## Glucose 1-phosphate

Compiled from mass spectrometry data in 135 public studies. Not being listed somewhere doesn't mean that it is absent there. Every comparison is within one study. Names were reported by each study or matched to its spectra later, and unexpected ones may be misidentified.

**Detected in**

* liver (Mus musculus)	14 studies
* blood plasma (Mus musculus)	6 studies
* blood serum (Mus musculus)	6 studies
* heart (Mus musculus)	5 studies
* gastrocnemius muscle (Mus musculus)	4 studies
* infected red blood cells (Plasmodium falciparum with Homo sapiens)	4 studies
* cultured cells (Escherichia coli)	3 studies
* blood plasma (Homo sapiens)	3 studies
* kidney (Mus musculus)	3 studies
* bone marrow-derived macrophages (Mus musculus)	3 studies
* liver (Rattus norvegicus)	3 studies
* cultured cells (Saccharomyces cerevisiae)	3 studies
* leaf (Arabidopsis thaliana)	2 studies
* liver (Homo sapiens)	2 studies
* blood serum (Homo sapiens)	2 studies
* lung (Mus musculus)	2 studies
* brain (Mus musculus)	2 studies
* brown adipose tissue (Mus musculus)	2 studies
* sea ice (microbial community)	2 studies
* cultured cells (Acinetobacter johnsonii)	1 study
* cultured cells (Acinetobacter radioresistens)	1 study
* bulb (Allium sativum)	1 study
* seedling shoots (Arabidopsis thaliana)	1 study
* inflorescence (Arabidopsis thaliana)	1 study
* root (Arabidopsis thaliana)	1 study
* cultured cells (Auxenochlorella protothecoides)	1 study
* blood plasma (Bos taurus)	1 study
* uterine fluid (Bos taurus)	1 study
* whole animal (Caenorhabditis elegans)	1 study
* duodenum (Canis lupus familiaris)	1 study
* ileum (Canis lupus familiaris)	1 study
* colon (Canis lupus familiaris)	1 study
* rectum (Canis lupus familiaris)	1 study
* cultured cells (Chlamydomonas reinhardtii)	1 study
* cultured cells (Cryptococcus neoformans)	1 study
* embryo (Danio rerio)	1 study
* feces (Felis catus)	1 study
* fruit (Fragaria x ananassa)	1 study
* latex (Hevea brasiliensis)	1 study
* MDA-MB-468 cells (Homo sapiens)	1 study
* cerebrospinal fluid (Homo sapiens)	1 study
* keratinocytes (Homo sapiens)	1 study
* melanoma cells (Homo sapiens)	1 study
* PC-3 cells (Homo sapiens)	1 study
* HepG2 cells (Homo sapiens)	1 study
* K562 cells (Homo sapiens)	1 study
* blood platelets (Homo sapiens)	1 study
* red blood cells (Homo sapiens)	1 study
* urine (Homo sapiens)	1 study
* HT-1080 cells (Homo sapiens)	1 study
* HK-2 cells (Homo sapiens)	1 study
* 786-O cells (Homo sapiens)	1 study
* 786-M1A cells (Homo sapiens)	1 study
* 786-M2A cells (Homo sapiens)	1 study
* HOG cells (Homo sapiens)	1 study
* hPSC-derived Schwann cells (Homo sapiens)	1 study
* A549 cells (Homo sapiens)	1 study
* A549 cells (Homo sapiens with Rickettsia parkeri)	1 study
* cerebellum (Homo sapiens)	1 study
* inferior temporal gyrus (Homo sapiens)	1 study
* JHOC-5 cells (Homo sapiens)	1 study
* BT-474 cells (Homo sapiens)	1 study
* pulmonary artery smooth muscle cells (Homo sapiens)	1 study
* lung tumor (Homo sapiens)	1 study
* MIA PaCa-2 cells (Homo sapiens)	1 study
* HEK293 cells (Homo sapiens)	1 study
* CAL-51 cells (Homo sapiens)	1 study
* MDA-MB-231 cells (Homo sapiens)	1 study
* IMR-90 cells (Homo sapiens)	1 study
* A-498 cells (Homo sapiens)	1 study
* UMRC-2 cells (Homo sapiens)	1 study
* UMRC-6 cells (Homo sapiens)	1 study
* lymphoblastoid cell lines (Homo sapiens)	1 study
* iPSC-derived forebrain neurons (Homo sapiens)	1 study
* iPSC-derived forebrain excitatory neurons (Homo sapiens)	1 study
* glioma stem cells (Homo sapiens)	1 study
* leaf (Lactuca sativa)	1 study
* fruit (Malus domestica)	1 study
* cecal contents (Mesocricetus auratus)	1 study
* juvenile (Metacarcinus magister)	1 study
* cultured cells (Mortierella alpina)	1 study
* feces (Mus musculus with Clostridia)	1 study
* kidney cortex (Mus musculus)	1 study
* feces (Mus musculus)	1 study
* cecal contents (Mus musculus with Bacteroides thetaiotaomicron with Clostridium sporogenes with Escherichia coli)	1 study
* cecal contents (Mus musculus with Bacteroides thetaiotaomicron with Clostridium sporogenes with Escherichia coli with Clostridioides difficile)	1 study
* skeletal muscle (Mus musculus)	1 study
* podocytes (Mus musculus)	1 study
* hematopoietic stem and progenitor cells (Mus musculus)	1 study
* tumor-infiltrating neutrophils (Mus musculus)	1 study
* lung airways (Mus musculus)	1 study
* spleen (Mus musculus)	1 study
* urine (Mus musculus)	1 study
* cecal contents (Mus musculus)	1 study
* dorsal root ganglion (Mus musculus)	1 study
* cortex (Mus musculus)	1 study
* hippocampus (Mus musculus)	1 study
* leaf (Ocimum basilicum)	1 study
* skeletal muscle (Oryctolagus cuniculus)	1 study
* whole plant (Oryza sativa)	1 study
* infected red blood cells (Plasmodium falciparum)	1 study
* cultured cells (Porphyromonas gingivalis)	1 study
* placenta (Rattus norvegicus)	1 study
* heart (Rattus norvegicus)	1 study
* blood serum (Rattus norvegicus)	1 study
* esophageal epithelium (Rattus norvegicus)	1 study
* cerebral cortex (Rattus norvegicus)	1 study
* right atrium (Rattus norvegicus)	1 study
* bone mesenchymal stem cells (Rattus norvegicus)	1 study
* INS-1 832/13 cells (Rattus norvegicus)	1 study
* cultured cells (Salmonella enterica)	1 study
* adult female worms (Schistosoma mansoni)	1 study
* cultured cells (Sinorhizobium meliloti)	1 study
* fruit (Solanum lycopersicum)	1 study
* endosperm (Zea mays)	1 study
* cecal contents (microbial community with Mus musculus)	1 study
* feces (microbial community with Mus musculus)	1 study
* feces (microbial community with Canis lupus familiaris)	1 study
* seawater (microbial community)	1 study
* cultured cells (microbial community)	1 study
* oceanic water column (microbial community)	1 study

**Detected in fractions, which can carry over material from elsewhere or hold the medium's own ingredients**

* cultured cells, culture medium (Acinetobacter johnsonii)	1 study
* cultured cells, culture medium (Acinetobacter radioresistens)	1 study
* cultured cells, culture medium (Escherichia coli)	1 study
* cardiac fibroblasts, culture medium (Homo sapiens)	1 study
* culture medium (Mus musculus)	1 study
* reactor water, culture medium (microbial community)	1 study

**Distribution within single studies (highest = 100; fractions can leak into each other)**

* Canis lupus familiaris: ileum 100, duodenum 26, rectum 19, colon 18

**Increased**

* unpaired adult female Schistosoma mansoni worms cultured in vitro | ascorbate vs no ascorbate (24 h) | 2.2x (n=5)
* blood plasma of non-obese diabetic (NOD) mice | type 1 diabetes (hyperglycemic) vs non-diabetic | 1.7x (n=30)
* mouse bone marrow-derived macrophages | LPS (24 h) vs untreated, in Nos2 knockout | 1.6x (n=5)
* mouse bone marrow-derived macrophages | Nos2 knockout vs wild type, both with LPS for 24 h | 1.9x (n=5)
* bone marrow-derived macrophages from wild-type mice | ATP vs LPS priming alone | 11x (n=4)
* C2C12 myoblasts expressing FOXO1-estrogen receptor fusion protein | tamoxifen (24 h, FOXO1-ER activation) vs vehicle | 1.7x (n=3)
* Staphylococcus aureus UAMS-1 cells grown in TSB with 14 mM glucose | codY mutant vs wild type, 6 h | 4.7x (n=3)
* Cryptococcus neoformans H99 cells grown in liquid culture | 20 mM phosphate vs low phosphate, both low-iron, 6 h | 2.2x (n=4)
* L4-L5 dorsal root ganglia of adult mice injected with AAV9-Pirt | PP2Cm conditional knockout vs control | 1.6x (n=6)
* feces of healthy adult domestic shorthair cats | clindamycin with placebo (days 26-28) vs baseline | 2.2x (n=8)
* feces of healthy adult domestic shorthair research cats | clindamycin with synbiotic (end of 21-day treatment) vs baseline | 2.9x (n=7)
* human iPSC-derived forebrain excitatory neurons after 4 weeks of maturation | fragile X syndrome vs isogenic control | 1.9x (n=3)
* liver of adult male C57BL/6J mice fasted 16 h and then fed a liquid diet | streptozotocin-induced diabetes vs non-diabetic, both on normal control diet | 1.7x (n=8)
* right atrial tissue of ex vivo Langendorff-perfused rat hearts | insulin pre-perfusion before ischemia and reperfusion vs ischemia and reperfusion without insulin | 2.8x (n=3)
* whole Caenorhabditis elegans worms | fasting for 4 hours vs fed ad libitum | 1.5x (n=3)

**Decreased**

* human 786-O clear cell renal carcinoma cells cultured in Plasmax with 2.5% FBS vs human HK2 renal proximal tubule epithelial cells cultured in Plasmax with 2.5% FBS | 786-O ccRCC cells vs HK2 renal epithelial cells | 1.5x (n=12)
* serum of adult male CD2F1 mice bearing C26 colon carcinoma tumors | cachectic vs non-cachectic C26 tumor, both on isocaloric feeding | 2.8x (n=10)
* bone marrow-derived macrophages from mice | LPS + IFN-gamma (18 h) vs untreated, in wild-type cells | 1.6x (n=4)
* primary bone mesenchymal stem cells of young male rats cultured on titanium substrates | BPTES@MNT-coated titanium vs plain titanium | 2.5x (n=3)
* primary bone mesenchymal stem cells of young male rats cultured on titanium substrates | BPTES@MNT/PGA-coated titanium vs plain titanium | 2.2x (n=3)
* human BT-474 breast cancer cells (intracellular metabolites) | 40 uM Fasnall vs untreated | 1.6x (n=3)
* Escherichia coli BW25113 cells grown in MOPS rich medium vs Escherichia coli BW25113 cells grown in MOPS minimal medium with glucose | MOPS rich medium vs MOPS minimal medium, growth stages pooled | 2.8x (n=12)
* gastrocnemius muscle of 11-week-old male C57BL/6J mice | 7 days hindlimb immobilization vs control | 2.8x (n=4)
* human HOG oligodendroglioma cells expressing empty vector | BAY 2402234 vs DMSO, in empty-vector cells | 2x (n=8)
* human HOG oligodendroglioma cells expressing IDH1 R132H | BAY 2402234 vs DMSO, in IDH1 R132H cells | 1.6x (n=8)
* human HT1080 cells | ML162 (10 µM, 2 h) vs DMSO | 2.9x (n=3)
* human HT1080 cells | RSL3 (10 µM, 2 h) vs DMSO | 2x (n=3)
* magnetically purified Plasmodium falciparum 3D7 trophozoite-infected human red blood cells vs uninfected human red blood cells | P. falciparum-infected vs uninfected red blood cells, both untreated | 9.3x (n=3, technical repeats)
* human K562 cells | 1000 nM methotrexate (24 h) vs vehicle | 2.9x (n=10)
* liver of male Wistar rats | 3% D-allulose diet vs control diet | 1.8x (n=6)
* liver of adult female BALB/c mice | 4T1 breast cancer (14 days) vs sham, in wild type | 2.4x (n=5)
* human MiaPaCa-2 pancreatic cancer cells | adaptation to 25 uM cystine for 4 weeks vs control | 4.3x (n=3)
* uterine fluid of Holstein dairy cows | cows with metritis vs matched cows without metritis, on the day of metritis diagnosis | 1.5x (n=52)

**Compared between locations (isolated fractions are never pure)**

* Mus musculus | kidney vs liver | 3x lower (n=3)